# RPL17 (ribosomal protein L17) in Equus caballus [ENSECAP00000009463]

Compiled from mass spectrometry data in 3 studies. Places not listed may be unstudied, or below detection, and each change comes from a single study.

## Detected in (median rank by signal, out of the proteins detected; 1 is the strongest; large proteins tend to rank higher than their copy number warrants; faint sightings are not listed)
- left ventricle; no. 680 of 4500 (1 study)
- right atrium; no. 780 of 4800 (1 study)
- left atrium; no. 790 of 4500 (1 study)
- right ventricle; no. 880 of 4600 (1 study)
- yolk sac fluid; no. 450 of 660 (1 study)
- endometrium; no. 890 of 2000 (1 study)